# Mis18-binding protein 1 (MIS18BP1) in Homo sapiens [Q6P0N0] (entries 1 to 159 of 319)

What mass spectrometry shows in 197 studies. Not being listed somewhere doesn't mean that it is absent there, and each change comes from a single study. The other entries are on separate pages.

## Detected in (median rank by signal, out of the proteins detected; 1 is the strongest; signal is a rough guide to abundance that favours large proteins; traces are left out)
- D283 Med cells — no. 1900 of 9600 (1 study)
- LM2 cells — no. 1800 of 7400 (1 study)
- RC-K8 cells — no. 2000 of 7800 (1 study)
- AGS cells — no. 2000 of 5200 (2 studies, 1700 to 2200)
- embryonic stem cells — no. 2300 of 7200 (5 studies, 2000 to 4600)
- embryoid bodies — no. 2300 of 7200 (1 study)
- NALM-6 cells — no. 2500 of 8100 (1 study)
- CD4+ T cells — no. 2400 of 7700 (1 study)
- T-ALL cells — no. 2400 of 7500 (1 study)
- hCMEC/D3 cells — no. 1700 of 3200 (1 study)
- JJN-3 cells — no. 2800 of 8400 (1 study)
- cultured cancer cells — no. 2800 of 8300 (1 study)
- BT-20 cells — no. 2800 of 8100 (1 study)
- KBM-7 cells — no. 2800 of 7500 (1 study)
- HaCaT cells (Homo sapiens with Human alphaherpesvirus 1) — no. 2500 of 5800 (1 study)
- HT-1080 cells — no. 3200 of 8500 (2 studies)
- Jurkat cells — no. 3200 of 7700 (3 studies, 2700 to 5600)
- NCI-H929 cells — no. 3400 of 8500 (1 study)
- U937 cells — no. 2800 of 5800 (5 studies, 1700 to 4300)
- NCI-H660 cells — no. 3600 of 9500 (1 study)
- induced pluripotent stem cells — no. 3400 of 7900 (10 studies, middle half 2900 to 4000)
- KYSE-270 cells — no. 3500 of 8300 (1 study)
- MCF7 cells — no. 3400 of 7800 (7 studies, 1200 to 4900)
- HL-60 cells — no. 2900 of 5500 (4 studies, 2200 to 3400)
- OCI-Ly1 cells — no. 3500 of 7900 (1 study)
- DAOY cells — no. 3400 of 7000 (1 study)
- TEX cells — no. 3400 of 6800 (1 study)
- THP-1 cells — no. 3100 of 5900 (5 studies, 2100 to 3900)
- iPSC-derived endothelial cells — no. 3400 of 6700 (1 study)
- U2OS cells — no. 3800 of 7800 (4 studies, 3500 to 5900)
- Flp-In T-REx 293 cells — no. 3900 of 8300 (1 study)
- K029A cells — no. 3500 of 6300 (1 study)
- ML-2 cells — no. 3400 of 5800 (1 study)
- SUM159PT cells — no. 3700 of 6800 (2 studies, 3400 to 3900)
- SEM cells — no. 4000 of 8100 (1 study)
- 2-cell embryo — no. 3600 of 6100 (1 study)
- OCI-AML2 cells — no. 3400 of 5200 (2 studies, 3000 to 3800)
- germinal vesicle oocytes — no. 3600 of 6000 (1 study)
- NB4 cells — no. 3600 of 6000 (1 study)
- TIG-3 cells — no. 3800 of 6700 (1 study)
- MAST109 cells — no. 4400 of 8700 (1 study)
- cancer cell lines — no. 4100 of 7300 (1 study)
- A375 cells — no. 4300 of 8000 (3 studies, 4300 to 5300)
- HaCaT cells — no. 4400 of 8400 (3 studies, 2200 to 6600)
- HEK293T cells — no. 4200 of 7400 (8 studies, middle half 3500 to 4900)
- U1 cells (Homo sapiens with Human immunodeficiency virus 1) — no. 3900 of 6400 (1 study)
- PLB-985 cells — no. 3800 of 5900 (1 study)
- pluripotent stem cells — no. 3700 of 5600 (1 study)
- AML cells — no. 3800 of 5700 (1 study)
- RKO cells — no. 4200 of 7000 (3 studies, 3400 to 4600)
- HEK293 cells — no. 4700 of 8700 (7 studies, 4000 to 5700)
- Mast97 cells — no. 4700 of 8700 (1 study)
- SU.86.86 cells — no. 4500 of 7900 (1 study)
- fibroblasts (Homo sapiens with Human betaherpesvirus 5) — no. 4200 of 6900 (1 study)
- MM.1S cells — no. 4200 of 7100 (2 studies, 4100 to 4400)
- Merkel cell carcinoma xenograft tumor (Homo sapiens with Mus musculus) — no. 5200 of 11000 (1 study)
- RS4;11 cells — no. 3900 of 5800 (1 study)
- MIA PaCa-2 cells — no. 4500 of 7800 (2 studies, 3800 to 5200)
- HT-29 cells — no. 4200 of 6800 (1 study)
- LS1034 cells — no. 4600 of 7900 (1 study)
- PC-3 cells — no. 4900 of 9000 (1 study)
- EOL-1 cells — no. 4000 of 5900 (1 study)
- KG-1a cells — no. 4000 of 6000 (1 study)
- SIG-M5 cells — no. 4000 of 5800 (1 study)
- prostate cancer cells — no. 5200 of 9600 (1 study)
- OCI-AML3 cells — no. 4100 of 6000 (1 study)
- MDA-MB-231 cells — no. 4600 of 7700 (5 studies, 1500 to 6200)
- PANC-1 cells — no. 4900 of 8500 (2 studies, 4300 to 5500)
- A673 cells — no. 4200 of 6300 (1 study)
- ovarian tumor — no. 5000 of 8900 (1 study)
- OCI-AML5 cells — no. 4100 of 5900 (1 study)
- MEG-01 cells — no. 4600 of 7400 (1 study)
- KG-1 cells — no. 4200 of 6000 (1 study)
- AsPC-1 cells — no. 4400 of 6700 (1 study)
- SW620 cells — no. 4500 of 6800 (2 studies, 4200 to 4800)
- foreskin fibroblasts — no. 4700 of 7200 (1 study)
- OVCAR-8 cells — no. 4500 of 6600 (1 study)
- HepG2 cells — no. 5000 of 8200 (1 study)
- HAP1 cells — no. 4800 of 7400 (6 studies, 3200 to 6200)
- lymphoma cell lines — no. 5300 of 9100 (1 study)
- HCT116 cells — no. 5100 of 8300 (5 studies, 4300 to 5400)
- 293T cells — no. 4900 of 7600 (1 study)
- K562 cells — no. 5000 of 7900 (4 studies, 4100 to 5200)
- trophectoderm-like cells — no. 5300 of 8600 (1 study)
- A549 cells — no. 5200 of 8200 (3 studies, 3800 to 6500)
- KCNR cells — no. 5400 of 8700 (1 study)
- 293T cells (Homo sapiens with Severe acute respiratory syndrome coronavirus 2) — no. 5000 of 7600 (1 study)
- mesenchymal stem cells — no. 4800 of 6800 (1 study)
- MD55A3 cells — no. 5100 of 7700 (1 study)
- MFM223 and MDA-MB-231 cells — no. 4800 of 6900 (1 study)
- MDA-MB-468 cells — no. 6100 of 11000 (1 study)
- Huh7 cells (Homo sapiens with Severe acute respiratory syndrome coronavirus 2) — no. 5100 of 7600 (1 study)
- fibroblasts — no. 5200 of 7600 (1 study)
- Flp-In 293 cells — no. 5200 of 7700 (1 study)
- 1321N1 cells — no. 6200 of 11000 (1 study)
- LS180 cells — no. 6300 of 11000 (1 study)
- Huh7 cells — no. 5800 of 8700 (4 studies, 4800 to 6700)
- SH-SY5Y cells — no. 6100 of 9200 (2 studies, 6000 to 6300)
- SNU-C5 cells (Homo sapiens with Escherichia coli) — no. 6200 of 9100 (1 study)
- colorectal tumor — no. 6700 of 10000 (1 study)
- SK-MEL-28 cells — no. 7200 of 11000 (1 study)

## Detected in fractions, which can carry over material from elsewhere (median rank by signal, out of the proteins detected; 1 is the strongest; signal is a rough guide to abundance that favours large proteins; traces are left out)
- T47D cells, mitochondria — no. 300 of 2100 (1 study)
- RPE1 cells, chromatin — no. 510 of 4600 (1 study)
- HEK293 cells, chromatin — no. 990 of 4500 (1 study)
- U2OS cells, chromatin — no. 950 of 4100 (2 studies, 750 to 1100)
- Huh7 cells, nucleus — no. 1200 of 4200 (1 study)

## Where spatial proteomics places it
- nucleus, including nucleolus — HCC827 cells, MCF7 cells, NCI-H322 cells, U251 cells
- chromatin — U2OS cells
- nucleus — NCI-H1975 cells, NCI-H2009 cells, HEK293 cells

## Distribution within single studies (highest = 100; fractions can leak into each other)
- haematopoietic and lymphoid cancer cell lines 100, bone cancer cell lines 87, esophagus cancer cell lines 74, pancreas cancer cell lines 70, down to pleura cancer cell lines 32
- LCC2 cells 100, BT-549 cells 79, HCC1954 cells 69, HCC70 cells 68, down to HCC1187 cells 50
- SUM149PT cells 100, HCC1143 cells 75, HCC38 cells 68, CAL-51 cells 59, down to HCC1419 cells 42
- induced pluripotent stem cells 100, embryoid bodies 68, foreskin fibroblasts 24
- induced pluripotent stem cells 100, HT-29 cells 30, RKO cells 30
- embryonic stem cells 100, embryoid bodies 66, foreskin fibroblasts 52
- embryonic stem cells 100, embryoid bodies 55, foreskin fibroblasts 49
- KYSE-270 cells 100, SU.86.86 cells 55
- iPSC-derived endothelial cells 100, induced pluripotent stem cells 85
- U2OS cells 100, HCT116 cells 57, HEK293T cells 56, RPE1 cells 51
- fractions of neural stem cells: nucleus 100, whole 15, cytosol 14
- NOMO-1 cells 100, MOLM-16 cells 39, K562 cells 39

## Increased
- EBV infection (4 days) vs uninfected — primary B cells isolated from human peripheral blood and cultured — 3.6x (n=3)
- EBV infection (7 days) vs uninfected — primary B cells isolated from human peripheral blood and cultured — 2.8x (n=3)
- EBV infection (14 days) vs uninfected — primary B cells isolated from human peripheral blood and cultured — 2x (n=3)
- EBV infection (28 days) vs uninfected — primary B cells isolated from human peripheral blood and cultured — 1.8x (n=3)
- MLN4924 (2 µM, 24 h) vs DMSO — human HEK293T cells — 1.7x (n=3)
- chronic heat stress 39 °C for 1 day vs 37 °C, wild type — human HEK293T cells — 1.6x (n=3)
- cPDS vs untreated — human HEK293T cells — 1.9x (n=5)
- MLN4924 vs DMSO in complete medium — human HEK293T cells — 1.6x (n=4)
- MG132 (from 2 h after infection) vs no MG132, in vaccinia virus infection at 12 h — human HFFF-TERT fibroblasts — 2.2x (n=3)
- Torin2 (24 h) vs DMSO — human HMC3 microglial cells — 1.6x (n=3)
- NCGC-6782 (1 µM, 24 h) vs DMSO — human HT-1080 cells — 2x (n=4)
- 6 h (S phase) vs 0 h after release from palbociclib arrest — human hTERT-RPE-1 cells synchronised with palbociclib — 1.3x (n=2)
- 10 h (G2) vs 0 h after release from palbociclib arrest — human hTERT-RPE-1 cells synchronised with palbociclib — 1.5x (n=2)
- 15 h (M/early G1) vs 0 h after release from palbociclib arrest — human hTERT-RPE-1 cells synchronised with palbociclib — 1.7x (n=2)
- 8 uM Bortezomib (4 h) vs untreated, proliferative cells — human IMR90 lung fibroblasts — 1.5x (n=4)
- iPSC 201B7 vs parental dermal fibroblasts — human induced pluripotent stem cells 201B7 vs human dermal fibroblasts HDF1388 in culture — quantified only in iPSC (n=3)
- pitavastatin plus GGPP vs pitavastatin alone, in BRAF-inhibitor resistant cells — human K029A melanoma cells — 1.6x (n=3)
- large cell neuroendocrine carcinoma vs adenocarcinoma — early-stage non-small cell lung cancer tumours — 1.9x (n=10)
- long-term estrogen-deprived (LTED) cells in their own estrogen-free medium vs parental cells in normal medium — human MCF7 breast cancer cells — 1.5x (n=3)
- long-term estrogen deprivation vs parental regular medium — human MCF7 breast cancer cells — 1.7x (n=3)
- 500 nM decitabine vs untreated — human SKOV3-IP1 ovarian cancer cells — quantified only in decitabine (n=3)

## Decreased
- gefitinib (48 h) vs untreated, both with control siRNA — human A431 epidermoid carcinoma cells — 1.5x (n=3)
- cisplatin vs dimethylformamide vehicle — human A549 lung carcinoma cells — 2.4x (n=5)
- SARS-CoV-2 infection (24 h) vs mock — human Calu-3 cells — 1.5x (n=3)
- cortical organoids (IDMA medium) vs undifferentiated iPSCs — 10-week cortical organoids differentiated from human induced pluripotent stem cells vs human induced pluripotent stem cells (UCLiOO017-A-1 line) — quantified only in iPSC (n=3)
- covalent PIN1 inhibitor CL41 vs DMSO — cultured human cells — 1.7x (n=2)
- covalent PIN1 inhibitor CL71 vs DMSO — cultured human cells — 1.6x (n=2)
- FBL knockdown vs scrambled control, 96 h — cultured human cells — 1.5x (n=3)
- embryoid bodies vs iPSCs — embryoid bodies differentiated from human hi12 iPSCs vs human hi12 induced pluripotent stem cells — 1.5x (n=3)
- embryoid body differentiation vs undifferentiated stem cells — embryoid bodies differentiated from human H9 embryonic stem cells vs human H9 embryonic stem cells — 1.5x (n=3)
- embryoid body differentiation vs undifferentiated stem cells — embryoid bodies differentiated from human HS980 embryonic stem cells vs human HS980 embryonic stem cells — 1.8x (n=3)
- gefitinib-resistant HCC827/GR vs parental HCC827 — human HCC827 lung adenocarcinoma cells — quantified only in HCC827 parental (n=3)
- CB039 (24 h) vs DMSO — human HCT-116 colon cancer cells — 1.9x (n=4)
- auxin-induced UPF1 depletion (24 h) vs DMSO — human HCT116 cells with auxin-inducible degron-tagged UPF1 — 1.6x (n=4)
- BI03058451 (1 µM, 24 h) vs DMSO — human HEK293 cells — 1.9x (n=3)
- cycloheximide (100 µg/ml, 24 h) vs DMSO — human HEK293 cells — 1.9x (n=3)
- CC-885 (1 µM, 24 h) vs DMSO — human HEK293 cells — 1.7x (n=3)
- COX6B1 knockout vs wild type — human HEK293 cells — 1.8x (n=3)